SS18 (SS18 subunit of BAF chromatin remodeling complex) in Chlorocebus sabaeus

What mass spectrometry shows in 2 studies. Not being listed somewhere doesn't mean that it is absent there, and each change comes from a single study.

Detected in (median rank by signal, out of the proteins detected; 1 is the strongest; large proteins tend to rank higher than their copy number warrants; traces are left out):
Vero E6 cells; rank 3100 of 6100 (1 study)
Vero E6 cells (Chlorocebus sabaeus with Severe acute respiratory syndrome coronavirus 2); rank 3300 of 6100 (1 study)
COS-7 cells; rank 3800 of 7900 (1 study)